## Phaeodactylum tricornutum rps3, Small ribosomal subunit protein uS3c

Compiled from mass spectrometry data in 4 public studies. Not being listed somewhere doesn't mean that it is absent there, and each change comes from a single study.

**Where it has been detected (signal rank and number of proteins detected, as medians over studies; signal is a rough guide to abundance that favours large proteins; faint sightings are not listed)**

  cultured cells (Phaeodactylum tricornutum with Rhodophyticola sp.)	no. 460 of 4600 (1 study)
  cultured cells (Phaeodactylum tricornutum with Marinobacter sp.)	no. 570 of 4300 (1 study)
  cultured cells	no. 560 of 3100 (4 studies, 400 to 780)